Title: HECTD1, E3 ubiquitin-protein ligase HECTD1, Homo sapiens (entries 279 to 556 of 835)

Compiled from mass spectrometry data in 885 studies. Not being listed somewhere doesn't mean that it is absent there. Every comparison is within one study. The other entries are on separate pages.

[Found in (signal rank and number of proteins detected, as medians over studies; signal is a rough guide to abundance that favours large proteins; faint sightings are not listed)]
* metastatic pancreatic ductal adenocarcinoma tumor [rank 2500 of 7000 (1 study)]
* IMR-90 cells [rank 2500 of 7500 (1 study)]
* colorectal cancer organoids [rank 2300 of 6200 (1 study)]
* GP2d cells [rank 2300 of 6200 (1 study)]
* myotubes [rank 1700 of 3500 (2 studies, 1300 to 2200)]
* granulosa cells [rank 2000 of 4600 (3 studies, 1300 to 3100)]
* AC16 cells (Homo sapiens with Severe acute respiratory syndrome coronavirus 2) [rank 2000 of 4400 (1 study)]
* glioblastoma cells [rank 2500 of 7200 (3 studies, 710 to 3900)]
* iPSC-derived cardiomyocyte differentiation culture [rank 2000 of 4400 (1 study)]
* Caki-1 cells [rank 1700 of 3400 (1 study)]
* EGI-1 cells [rank 2300 of 5800 (1 study)]
* luminal progenitor cells [rank 2300 of 5800 (1 study)]
* THP-1 cells [rank 2300 of 5900 (11 studies, middle half 1700 to 3000)]
* iPSC-derived midbrain progenitor cells [rank 2500 of 6700 (1 study)]
* MDA-MB-468 cells [rank 2400 of 6200 (4 studies, 1000 to 3700)]
* DLD-1 cells [rank 2000 of 4200 (8 studies, middle half 1700 to 2100)]
* Capan-2 cells [rank 2100 of 4900 (1 study)]
* hepatocyte-like cells [rank 1700 of 3300 (1 study)]
* teratoma [rank 1800 of 3400 (1 study)]
* PC-3 cells [rank 2300 of 5800 (10 studies, middle half 1300 to 2500)]
* HEK293 Flp-In cells [rank 2800 of 8400 (1 study)]
* KG-1 cells [rank 2400 of 6000 (1 study)]
* SK-N-BE(2) cells (Homo sapiens with Human alphaherpesvirus 3) [rank 2300 of 5600 (1 study)]
* astrocytes (Homo sapiens with Severe acute respiratory syndrome coronavirus 2) [rank 2300 of 5600 (1 study)]
* Ewing sarcoma xenograft tumors (Homo sapiens with Mus musculus) [rank 2300 of 5600 (1 study)]
* iPSC-derived cardioids [rank 2100 of 4600 (1 study)]
* monocytes [rank 1500 of 2300 (1 study)]
* MNT-1 cells [rank 2300 of 5800 (2 studies, 1500 to 3200)]
* SEM cells [rank 2800 of 8100 (1 study)]
* pancreas [rank 2400 of 6200 (3 studies, 2400 to 3900)]
* MIA PaCa-2 cells [rank 2400 of 6100 (8 studies, middle half 1400 to 2800)]
* fibroblasts (Homo sapiens with Human betaherpesvirus 5) [rank 2600 of 6900 (1 study)]
* Ewing sarcoma cells [rank 2600 of 7300 (1 study)]
* ChiPS4 cells [rank 1900 of 3900 (1 study)]
* fibroblasts [rank 2600 of 6800 (5 studies, 300 to 2700)]
* skeletal muscle [rank 1900 of 3700 (6 studies, 1600 to 2700)]
* T-ALL cells [rank 2700 of 7500 (1 study)]
* MOLT-4 cells [rank 2300 of 5600 (2 studies, 1200 to 3500)]
* LUHMES cells [rank 2200 of 4700 (2 studies, 2000 to 2300)]
* skin [rank 1900 of 3600 (6 studies, 670 to 2700)]
* HL-60 cells [rank 2300 of 5500 (4 studies, 470 to 2900)]
* HepG2 cells [rank 2600 of 7000 (16 studies, middle half 2100 to 3000)]
* HBEC3-KT cells [rank 2100 of 4600 (1 study)]
* HFF-1 cells [rank 2300 of 5400 (3 studies, 1900 to 2400)]
* HT-29 cells [rank 2900 of 8300 (4 studies, 600 to 5500)]
* cerebral organoids [rank 2500 of 6500 (6 studies, 2000 to 3900)]
* Purkinje cells [rank 1800 of 3400 (1 study)]
* AsPC-1 cells [rank 2600 of 6700 (1 study)]
* dermal fibroblasts [rank 2400 of 5700 (8 studies, middle half 1800 to 3000)]
* liver [rank 2200 of 4600 (8 studies, middle half 2000 to 2600)]
* patient-derived tumoroids [rank 2600 of 6600 (1 study)]
* epithelial cells [rank 1700 of 2900 (1 study)]
* PL-21 cells [rank 2500 of 5700 (1 study)]
* HFF-1 cells (Homo sapiens with Human betaherpesvirus 5) [rank 2300 of 5100 (1 study)]
* OCI-AML3 cells [rank 2500 of 6000 (1 study)]
* Patu-T cells [rank 1700 of 2800 (1 study)]
* coronary artery smooth muscle cells [rank 2000 of 3600 (2 studies, 1800 to 2200)]
* bone marrow mesenchymal progenitor cells [rank 1900 of 3500 (1 study)]
* K562 cells [rank 2800 of 7200 (12 studies, middle half 2200 to 3900)]
* testis [rank 2500 of 5700 (1 study)]
* BT40 cells [rank 2200 of 4600 (1 study)]
* A2780 cells [rank 2800 of 7300 (3 studies, 2100 to 3000)]
* ovarian tumor [rank 3000 of 8100 (2 studies, 2300 to 3600)]
* LNCaP cells [rank 2600 of 6300 (4 studies, 540 to 4000)]
* OCI-AML2 cells [rank 2400 of 5200 (2 studies, 2200 to 2600)]
* T cells [rank 2400 of 5100 (3 studies, 2000 to 3100)]
* astrocytes (Homo sapiens with Human immunodeficiency virus 1 with Severe acute respiratory syndrome coronavirus 2) [rank 2500 of 5600 (1 study)]
* exocrine pancreas parenchyma [rank 2600 of 5900 (1 study)]
* LS174T cells [rank 2600 of 6000 (1 study)]
* HEK293T cells (Homo sapiens with Severe acute respiratory syndrome coronavirus 2) [rank 2400 of 5200 (1 study)]
* CD4+CCR6+ T cells [rank 2400 of 5000 (1 study)]
* RS4;11 cells [rank 2500 of 5800 (1 study)]
* MUTZ-3 cells [rank 2200 of 4200 (1 study)]
* vertebra bone marrow [rank 2500 of 5400 (1 study)]
* ventricular zone [rank 1700 of 2600 (1 study)]
* neural progenitor cells [rank 2900 of 7500 (2 studies, 2800 to 3000)]
* pelvis bone marrow [rank 2500 of 5500 (1 study)]
* gingival fibroblasts (Homo sapiens with Human alphaherpesvirus 1) [rank 2400 of 5200 (1 study)]
* brain organoids (Homo sapiens with Oropouche virus) [rank 2400 of 5200 (1 study)]
* breast tumor [rank 2300 of 4500 (4 studies, 180 to 2900)]
* ACHN cells [rank 2000 of 3400 (1 study)]
* astrocytes [rank 2300 of 4800 (2 studies)]
* BE(2)-C cells [rank 2500 of 5400 (2 studies, 1800 to 3200)]
* esophageal epithelium [rank 1700 of 2500 (1 study)]
* H1792 cells [rank 1800 of 2900 (1 study)]
* Jurkat cells [rank 2800 of 6800 (11 studies, middle half 2500 to 3400)]
* HPAC cells [rank 2700 of 6100 (1 study)]
* SNU-387 cells [rank 2700 of 6300 (2 studies, 1700 to 3700)]
* LX-2 cells [rank 2900 of 7300 (2 studies, 2800 to 3000)]
* pancreatic duct-like organoids [rank 2400 of 5000 (2 studies, 2200 to 2600)]
* HPAF-II cells [rank 1800 of 2700 (3 studies, 1300 to 2200)]
* HFF-1 cells (Homo sapiens with Monkeypox virus) [rank 1900 of 3000 (1 study)]
* BeWo b30 cells [rank 2000 of 3300 (1 study)]
* UPMD2 cells [rank 1900 of 3200 (1 study)]
* peripheral blood mononuclear cells [rank 2700 of 6100 (2 studies, 2300 to 3100)]
* monocyte-derived mature dendritic cells (Homo sapiens with Human alphaherpesvirus 1) [rank 2200 of 3900 (1 study)]
* HEL92.1.7 cells [rank 2700 of 5800 (1 study)]
* Tig120 fibroblasts [rank 2100 of 3500 (1 study)]
* germinal vesicle oocytes [rank 2700 of 6000 (1 study)]
* VCaP cells [rank 2800 of 6300 (2 studies, 2300 to 3300)]
* endothelial colony forming cells [rank 3200 of 8300 (1 study)]
* AC16 cells [rank 2800 of 6500 (2 studies, 2700 to 2900)]
* iPSC-derived macrophages [rank 2600 of 5300 (3 studies, 2500 to 3000)]
* iPSC-derived endothelial cells [rank 2900 of 6700 (1 study)]
* MCF10A cells [rank 3000 of 7200 (5 studies, 960 to 4200)]
* MOLM-13 cells [rank 3100 of 7600 (2 studies, 2900 to 3300)]
* MEG-01 cells [rank 3000 of 7300 (2 studies, 2800 to 3300)]
* limbal epithelial stem cells [rank 2300 of 4100 (1 study)]
* CA1 region of hippocampus [rank 2600 of 5300 (1 study)]
* gastric cancer cell lines [rank 3100 of 7500 (1 study)]
* white matter [rank 3000 of 6900 (1 study)]
* HEL cells [rank 2700 of 5500 (1 study)]
* left ventricle [rank 2800 of 6200 (3 studies, 2800 to 3300)]
* cortical organoids [rank 2700 of 5500 (2 studies, 2000 to 3400)]
* oral squamous cell carcinoma [rank 2400 of 4600 (1 study)]
* SW620 cells [rank 3000 of 6800 (3 studies, 1800 to 3000)]
* H441 cells [rank 3200 of 7700 (2 studies)]
* JeKo-1 cells [rank 2700 of 5500 (1 study)]
* mammary epithelial and breast cancer cell lines [rank 2400 of 4300 (1 study)]
* mature monocyte-derived dendritic cells (Homo sapiens with human herpesvirus 1) [rank 2200 of 3800 (1 study)]
* 2-cell embryo [rank 2900 of 6100 (1 study)]
* pancreatic cancer cells [rank 3100 of 7000 (2 studies, 2500 to 3700)]
* pelvis [rank 2700 of 5400 (1 study)]
* keratinocytes [rank 2400 of 4200 (3 studies, 2200 to 2900)]
* KYSE-270 cells [rank 3400 of 8300 (1 study)]
* HSMM-C3 cells [rank 2400 of 4100 (1 study)]
* Caco-2 cells [rank 2900 of 6000 (4 studies, 2700 to 3000)]
* RCC4 cells [rank 3000 of 6300 (1 study)]
* A375 cells [rank 2900 of 6000 (12 studies, middle half 2200 to 3300)]
* cultured adipocytes [rank 2900 of 6000 (1 study)]
* pancreatic islets [rank 2900 of 5800 (2 studies, 2400 to 3300)]
* hematopoietic stem cells [rank 2200 of 3500 (1 study)]
* SW1463 cells [rank 3500 of 8600 (1 study)]
* DAOY cells [rank 2900 of 5900 (2 studies, 2200 to 3600)]
* cardiac organoids [rank 3100 of 6600 (1 study)]
* prostate cancer cells [rank 3700 of 9600 (1 study)]
* monocyte-derived macrophages [rank 2900 of 5800 (4 studies, 1600 to 3600)]
* VL-17A cells [rank 3000 of 6100 (1 study)]
* hippocampus [rank 2800 of 5300 (1 study)]
* OV231 cells [rank 3200 of 7200 (1 study)]
* left atrium [rank 2800 of 5300 (1 study)]
* SiHa cells (Homo sapiens with Human papillomavirus type 16) [rank 2400 of 3900 (1 study)]
* SU.86.86 cells [rank 3400 of 7900 (1 study)]
* Huh7 xenograft tumor (Homo sapiens with Mus musculus) [rank 2500 of 4400 (1 study)]
* KURAMOCHI cells [rank 2700 of 5100 (1 study)]
* medulloblastoma tumor [rank 3500 of 8300 (1 study)]
* macrophages [rank 2300 of 3600 (2 studies, 2100 to 2500)]
* AML cells [rank 3000 of 6200 (2 studies, 1400 to 4600)]
* PNT1A cells [rank 2800 of 5300 (1 study)]
* primary hepatocytes [rank 2800 of 5400 (2 studies, 2700 to 3000)]
* pancreatic neuroendocrine neoplasm [rank 3200 of 7000 (1 study)]
* adrenal gland [rank 3200 of 6900 (2 studies)]
* mature monocyte-derived dendritic cells (Homo sapiens with human herpesvirus 2) [rank 2400 of 3800 (1 study)]
* stem cell-derived cardiomyocyte aggregates [rank 2400 of 4000 (1 study)]
* A375R cells [rank 2900 of 5600 (1 study)]
* skeletal muscle myotubes [rank 2300 of 3400 (2 studies, 2200 to 2300)]
* iPSC-derived astrocytes [rank 3200 of 6900 (3 studies, 2100 to 4400)]
* kidney tubulointerstitium [rank 3200 of 6800 (1 study)]
* NCI-H1650 cells [rank 2300 of 3300 (1 study)]
* 22Rv1 cells [rank 2800 of 5200 (7 studies, 840 to 3100)]
* SIG-M5 cells [rank 3000 of 5800 (1 study)]
* ERα-CALUX cells [rank 2700 of 4700 (1 study)]
* Calu-3 cells (Homo sapiens with Severe acute respiratory syndrome coronavirus 2) [rank 3400 of 7400 (3 studies, 2300 to 4000)]
* vertebra [rank 3000 of 5700 (1 study)]
* iPSC-derived cardiac cells [rank 3300 of 6800 (1 study)]
* NLF cells [rank 2400 of 3600 (1 study)]
* skull [rank 2600 of 4200 (2 studies, 2300 to 2800)]
* BxPC-3 cells [rank 2300 of 3400 (2 studies)]
* NCI-H23 cells [rank 3100 of 6100 (2 studies, 2500 to 3700)]
* kidney cortex [rank 3100 of 6200 (1 study)]
* naive T cells [rank 2900 of 5400 (1 study)]
* coronary artery endothelial cells [rank 2700 of 4800 (1 study)]
* iPSC-derived cardiomyocytes [rank 3700 of 8800 (2 studies, 2800 to 4600)]
* perirhinal cortex [rank 2800 of 4900 (1 study)]
* trophoblast stem cells [rank 2900 of 5200 (2 studies, 1900 to 3900)]
* microglia [rank 3400 of 7200 (1 study)]
* exocrine pancreas [rank 3300 of 6700 (1 study)]
* hepatocytes [rank 2700 of 4600 (4 studies, 2000 to 3100)]
* PEO1 cells [rank 3200 of 6300 (1 study)]
* blood neutrophils [rank 2700 of 4700 (2 studies, 2500 to 2900)]
* monocyte-derived mature dendritic cells (Homo sapiens with Human alphaherpesvirus 2) [rank 2500 of 3900 (1 study)]
* skull bone marrow [rank 2700 of 4300 (1 study)]
* medulloblastoma [rank 3600 of 7700 (2 studies, 3400 to 3700)]
* articular chondrocytes [rank 3500 of 7200 (1 study)]
* OVCAR-3 cells [rank 3800 of 8700 (2 studies, 3100 to 4500)]
* Burkitt lymphoma tumor [rank 2800 of 4900 (1 study)]
* H4 neuroglioma cells [rank 2400 of 3500 (1 study)]
* MM.1S cells [rank 3400 of 6800 (5 studies, 1000 to 4200)]
* PLB-985 cells [rank 3100 of 5900 (1 study)]
* bladder cancer cell lines [rank 2800 of 4900 (1 study)]
* BLM cells [rank 3600 of 7700 (1 study)]
* KM12L4a cells [rank 3100 of 5600 (1 study)]
* Caco-2 cells (Homo sapiens with Severe acute respiratory syndrome coronavirus 2) [rank 3000 of 5200 (3 studies, 2800 to 3400)]
* HMC3 cells [rank 3700 of 8100 (2 studies, 2900 to 4500)]
* iPSC-derived dopaminergic neurons [rank 3900 of 8800 (1 study)]
* colon [rank 2900 of 4800 (3 studies, 2500 to 3600)]
* transplanted colon organoids [rank 3400 of 6700 (1 study)]
* nasal mucosa [rank 2600 of 4000 (1 study)]
* THP-1 cells (Homo sapiens with Semliki Forest virus) [rank 2900 of 4900 (1 study)]
* IGROV1 cells [rank 3000 of 5200 (1 study)]
* skin organoid epidermis [rank 3500 of 7100 (1 study)]
* DKFZ-BT66 cells [rank 3200 of 5700 (1 study)]
* lung adenocarcinoma cells [rank 3500 of 7100 (2 studies, 2100 to 5000)]
* sperm [rank 3500 of 6800 (2 studies, 1900 to 5000)]
* brain [rank 3200 of 5700 (2 studies, 3000 to 3400)]
* SK-N-SH cells (Homo sapiens with Severe acute respiratory syndrome coronavirus 2) [rank 2900 of 4600 (1 study)]
* CD8+ CAR-T cells [rank 3400 of 6400 (1 study)]
* OKF6/TERT1 cells [rank 2700 of 4100 (1 study)]
* epidermis of skin equivalent [rank 2500 of 3700 (1 study)]
* 451Lu cells [rank 2700 of 4000 (1 study)]
* hepatocyte spheroids [rank 2500 of 3700 (1 study)]
* SW480 cells [rank 3500 of 6900 (7 studies, 310 to 4800)]
* monocyte-derived mature dendritic cells [rank 2700 of 3900 (1 study)]
* ovarian carcinoma [rank 2800 of 4400 (1 study)]
* mature monocyte-derived dendritic cells [rank 2600 of 3800 (1 study)]
* kidney tubules [rank 3000 of 5000 (1 study)]
* OVSAHO cells [rank 3000 of 5000 (1 study)]
* right atrial appendage [rank 2700 of 3900 (1 study)]
* induced hepatocytes [rank 3300 of 5900 (1 study)]
* A431 cells [rank 3900 of 8000 (2 studies, 3000 to 4700)]
* dentate gyrus [rank 3000 of 4900 (1 study)]
* MV4-11 cells [rank 3600 of 7000 (4 studies, 3100 to 4400)]
* NCI-H660 cells [rank 4200 of 9500 (1 study)]
* myocardium [rank 3400 of 6000 (1 study)]
* DKFZ-BT40 cells [rank 3300 of 5600 (1 study)]
* SK-N-BE(2) cells [rank 3600 of 6600 (2 studies, 2900 to 4200)]
* Calu-3 cells [rank 3800 of 7400 (2 studies, 3600 to 4000)]
* substantia nigra [rank 3200 of 5200 (1 study)]
* cerebral cortex [rank 3500 of 6100 (2 studies, 3300 to 3600)]
* Ishikawa cells [rank 3700 of 6800 (1 study)]
* OPM-2 cells [rank 4000 of 8100 (1 study)]
* thoracic aorta [rank 3700 of 6800 (1 study)]
* lung tumor [rank 3400 of 5700 (4 studies, 1600 to 4300)]
* colon organoids [rank 3300 of 5400 (2 studies, 2300 to 4300)]
* induced neurons [rank 4000 of 7600 (3 studies, 1900 to 4000)]
* memory T cells [rank 3400 of 5500 (1 study)]
* KMS-34 cells [rank 3100 of 4700 (1 study)]
* Kasumi-1 cells [rank 3300 of 5000 (2 studies, 2400 to 4100)]
* T2 cells [rank 3200 of 4700 (1 study)]
* CD34+ hematopoietic stem/progenitor cells [rank 3900 of 7000 (1 study)]
* SK-MEL-2 cells [rank 3800 of 6600 (1 study)]
* breast [rank 3800 of 6600 (2 studies, 2800 to 4700)]
* LP-1 cells [rank 4200 of 8100 (1 study)]
* iPSC-derived neurons [rank 3900 of 6900 (5 studies, 2000 to 4600)]
* KM12SM cells [rank 3800 of 6700 (1 study)]
* colorectal tumor [rank 4700 of 10000 (1 study)]
* entorhinal cortex [rank 3300 of 4800 (1 study)]
* colon goblet cells [rank 3900 of 6800 (1 study)]
* tonsil [rank 3300 of 5000 (1 study)]
* CaOV3 cells [rank 3400 of 5000 (1 study)]
* hippocampal graft (Homo sapiens with Mus musculus) [rank 4200 of 7600 (1 study)]
* interventricular septum [rank 3500 of 5400 (1 study)]
* intestinal epithelial cell monolayers [rank 3600 of 5500 (1 study)]
* telencephalic organoids [rank 3700 of 5900 (1 study)]
* JHOC-5 cells [rank 4000 of 6900 (2 studies, 2900 to 5100)]
* NIH:OVCAR-3 cells [rank 3400 of 4900 (1 study)]
* KM12C cells [rank 4000 of 6800 (1 study)]
* ME-1 cells [rank 3800 of 5800 (1 study)]
* EBC-1 cells [rank 4200 of 7100 (1 study)]
* liver metastasis [rank 4200 of 7000 (1 study)]
* LPS141 cells [rank 4100 of 6600 (1 study)]
* peripheral blood AML blasts [rank 3800 of 5500 (1 study)]
* Ramos cells [rank 4300 of 6700 (2 studies)]
* HMy2.C1R cells [rank 4600 of 7700 (1 study)]
* prostate cancer organoids [rank 4500 of 7100 (1 study)]
* enteroids [rank 4200 of 6300 (1 study)]
* choroid plexus organoids [rank 4300 of 6300 (1 study)]
* N/TERT-1 keratinocytes [rank 4600 of 6900 (1 study)]
* leukemic stem/progenitor cells [rank 5400 of 7800 (1 study)]

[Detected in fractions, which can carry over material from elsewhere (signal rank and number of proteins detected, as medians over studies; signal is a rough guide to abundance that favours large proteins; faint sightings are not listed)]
* Huh7 cells, cytoplasm [rank 100 of 5700 (1 study)]
* fibroblasts, cytosol [rank 160 of 6100 (1 study)]
* fibroblasts, cytosol (Homo sapiens with Murine respirovirus) [rank 160 of 5900 (1 study)]
* HEK293T cells, gel filtration complex fractions [rank 340 of 1500 (1 study)]
* fibroblasts, organelles (Homo sapiens with Murine respirovirus) [rank 720 of 6700 (1 study)]
* MCF-7 cells, extracellular vesicles [rank 400 of 2000 (1 study)]
* fibroblasts, organelles [rank 760 of 6700 (1 study)]
* HEK293T cells, microsomes [rank 1000 of 6400 (1 study)]
* HEK293T cells, REEP5-positive ER membrane vesicles [rank 770 of 3700 (1 study)]